# RAF1 – Trans-acting factor D in Saccharomyces cerevisiae

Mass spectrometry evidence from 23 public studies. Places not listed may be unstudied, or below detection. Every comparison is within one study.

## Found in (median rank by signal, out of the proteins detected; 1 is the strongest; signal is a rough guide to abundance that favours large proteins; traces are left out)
• cultured cells [no. 2300 of 4000 (17 studies, middle half 2000 to 2600)]

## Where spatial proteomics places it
• nucleus [yeast cells]

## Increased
• 42 °C for 60 min vs 25 °C, Hsf1-depleted Msn2/4-deleted cells [Saccharomyces cerevisiae cells]: 11× (n=3)
• 37 °C for 60 min vs 25 °C, Hsf1-depleted Msn2/4-deleted cells [Saccharomyces cerevisiae cells]: 48× (n=3)
• Hsf1 depletion with Msn2/Msn4 deletion vs wild type, at 37 °C for 60 min [Saccharomyces cerevisiae cells]: 19× (n=3)
• Hsf1 depletion with Msn2/Msn4 deletion vs control strain, at 37 °C for 30 min [Saccharomyces cerevisiae anchor-away strain cells]: 3.1× (n=3)
• Hsf1 depletion with Msn2/Msn4 deletion vs control strain, at 42 °C for 30 min [Saccharomyces cerevisiae anchor-away strain cells]: 1.5× (n=3)
• 10 h vs 0 h in sporulation medium [diploid SK1 budding yeast cells]: 1.8× (n=3)
• ubc4 deletion vs wild type [exponentially growing Saccharomyces cerevisiae W303 cells in YEPD medium at 25 °C]: 1.8× (n=3)
• prior heat shock vs no heat shock, 1 h glucose starvation [haploid Saccharomyces cerevisiae cells grown in SCD medium]: 2.1× (n=4)
• prior heat shock vs no heat shock, 1 h glucose starvation with antimycin A [haploid Saccharomyces cerevisiae cells grown in SCD medium]: 2.6× (n=4)

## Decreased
• desiccated and rehydrated soluble fraction vs total lysate [clarified lysate of Saccharomyces cerevisiae BY4742 cells from log-phase culture]: 2.3× (n=3)

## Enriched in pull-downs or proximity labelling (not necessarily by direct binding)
• microcystin-LR beads (exponentially growing cells) vs empty beads [pull-downs from Saccharomyces cerevisiae cell lysates]: 2.4× (n=3)